Mus musculus Vill (Villin-like protein)

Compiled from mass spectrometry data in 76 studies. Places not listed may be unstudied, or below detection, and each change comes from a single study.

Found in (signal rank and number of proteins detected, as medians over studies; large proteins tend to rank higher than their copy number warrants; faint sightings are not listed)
- gastric epithelial cells [rank 320 of 4400 (1 study)]
- Hepa 1-6 cells [rank 870 of 7800 (1 study)]
- fetal liver HSPCs [rank 610 of 3800 (1 study)]
- iKras PDAC cells [rank 890 of 5100 (1 study)]
- stomach [rank 1500 of 7700 (3 studies, 1400 to 1500)]
- skin fibroblasts [rank 1300 of 5400 (1 study)]
- glomeruli [rank 1700 of 9700 (1 study)]
- kidney [rank 1400 of 5200 (24 studies, middle half 1000 to 1600)]
- trachea [rank 800 of 1300 (1 study)]
- kidney tubules [rank 1900 of 6100 (2 studies)]
- alveolar type 2 cells [rank 1500 of 3700 (1 study)]
- pancreatic cancer cells [rank 2000 of 7100 (1 study)]
- lung adenocarcinoma cells [rank 2000 of 5500 (1 study)]
- blastocyst [rank 2100 of 4300 (2 studies, 1600 to 2600)]
- AML12 cells [rank 2000 of 4100 (3 studies, 1200 to 2100)]
- lung fibroblasts [rank 2800 of 7100 (1 study)]
- sublingual gland [rank 2100 of 3900 (1 study)]
- pancreas [rank 3100 of 7400 (2 studies)]
- submandibular gland [rank 2400 of 3900 (1 study)]
- small cell lung cancer cells [rank 3000 of 5700 (1 study)]
- glomerulus [rank 2800 of 5100 (2 studies)]
- liver [rank 3200 of 6600 (6 studies, 2800 to 5800)]
- brain [rank 3300 of 6000 (3 studies, 3200 to 4000)]
- reprogrammed hepatocytes [rank 2700 of 3800 (1 study)]
- Paneth cells (Mus musculus with Salmonella enterica) [rank 3100 of 4600 (1 study)]
- Paneth cells [rank 3100 of 4600 (1 study)]
- cancer-associated fibroblasts [rank 3500 of 5500 (1 study)]
- embryonic fibroblasts [rank 3900 of 6700 (2 studies, 3700 to 4200)]
- peritoneal macrophages [rank 4100 of 6800 (1 study)]
- pancreatic epithelial cells [rank 3600 of 5400 (1 study)]
- embryo head [rank 4300 of 7400 (1 study)]
- lung [rank 4900 of 8400 (5 studies, 4200 to 5400)]
- ovary [rank 4800 of 7900 (1 study)]
- posterior presomitic mesoderm [rank 4800 of 7800 (1 study)]
- anterior presomitic mesoderm [rank 5200 of 7500 (1 study)]
- somites [rank 5400 of 7800 (1 study)]

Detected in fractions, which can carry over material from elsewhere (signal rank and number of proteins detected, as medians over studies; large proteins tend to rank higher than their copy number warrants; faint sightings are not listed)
- kidney, integral membranes [rank 420 of 1700 (1 study)]

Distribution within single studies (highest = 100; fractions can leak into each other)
- kidney 100, liver 16, brain 15
- kidney 100, liver 25, brain 19
- stomach 100, kidney 92, lung 13

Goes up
- blastocyst vs full-grown oocyte — blastocysts from C57BL/6J female x PWK/PhJ male mice, cultured in vitro from 8-cell embryos vs full-grown oocytes of C57BL/6J female mice — quantified only in Blastocyst (n=2)
- mTOR inhibitor (5 days) vs normal E4.5 — single pre-implantation mouse embryos — 1.8x (n=4)
- CMTR1 conditional knockout (Emx1-Cre) vs wild type — hippocampus of 10-week-old male mice — 1.5x (n=4)
- 4 weeks vs 1 week of age — liver of C57BL/6J mice — 2.6x (n=10)
- hepatocyte Tsc1 knockout with RagA GTP vs wild type — livers of adult female mice after 24 h fasting — 1.5x (n=4)
- hepatocyte-specific Atg7 knockout vs control — cytoplasmic fraction of livers from 3-month-old C57BL/6 mice — 3.6x
- bleomycin-induced fibrosis at day 28 vs healthy day 0 — lung tissue of mice — 2x (n=4)
- zygotene vs leptotene spermatocytes — sorted male germ cells from mouse testis — 1.8x (n=3)
- early pachytene vs zygotene spermatocytes — sorted male germ cells from mouse testis — 2.4x (n=3)

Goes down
- trametinib plus nintedanib (3 days) vs untreated — secreted proteins in concentrated culture supernatant of mouse 9091 pancreatic cancer cells — 2.7x (n=3)
- differentiated enterocyte-like state (Wnt inhibition with IWP-2) vs crypt-like state (Wnt stimulation with CHIR99021) — mini-gut organoids grown from mouse Lgr5+ intestinal stem cells in Matrigel — 3.4x (n=3)
- differentiated (Wnt inhibition, IWP-2) vs crypt-like (Wnt stimulation, CHIR99021) — mini-gut organoids grown in Matrigel from mouse Lgr5+ intestinal stem cells — 3.3x (n=3)
- unilateral ureteral obstruction vs sham operation — kidney of adult mice — 32x (n=5)
- Slc33a1 knockout with empty vector vs Slc33a1 cDNA add-back — Slc33a1 knockout KPK mouse lung cancer cells — 1.3x (n=3)
- p62 T352A knock-in vs p62 wild type, both with hepatocyte Atg7 knockout — cytoplasmic fraction of livers from 3-month-old C57BL/6 mice — 3.7x
- Ndufs4 knockout vs non-targeting control — allograft tumors of mouse melanoma cells grown in C57BL/6 mice — 1.5x (n=4)
- tirapazamine-resistant subline (kept in 5 µM tirapazamine) vs parental line — mouse MH22a hepatoma cells — 1.6x (n=3)
- 4F mini-oocytes (day 21) vs in vivo fully grown oocytes — oocyte-like cells (mini-oocytes) induced in culture from mouse embryonic stem cells vs fully grown oocytes collected from ovaries of mice — quantified only in In vivo oocytes (n=3)

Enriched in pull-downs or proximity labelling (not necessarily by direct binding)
- HNF1B pull-down vs IgG control — chromatin immunoprecipitates from formaldehyde-crosslinked kidney of C57BL/6N mice — 3.3x (n=4)
- Anxa1-Cre APEX2 pull-down vs Cre-negative control, Lrrk2 G2019S vehicle — streptavidin pull-downs of APEX2-biotinylated proteins from the striatum of adult mice with Anxa1-Cre-targeted dopamine axons — quantified only in G2019S vehicle (n=3)

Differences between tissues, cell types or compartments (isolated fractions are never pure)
- RFP-positive vs reporter-negative cells — FACS-sorted cells from mouse embryonic stem cell-derived gastruloids — quantified only in RFP-positive (n=3)
- kidney vs brain — Mus musculus — 6.6x higher (n=2)
- kidney vs brain — Mus musculus — 5.2x higher (n=2)

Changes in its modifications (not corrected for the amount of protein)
- S763 phosphorylation (Q91YD6): 32 °C vs 37 °C, both in 350 mOsm/l medium — quiescent primary lung fibroblasts from mice, grown to confluence in culture — 1.6x lower (n=2)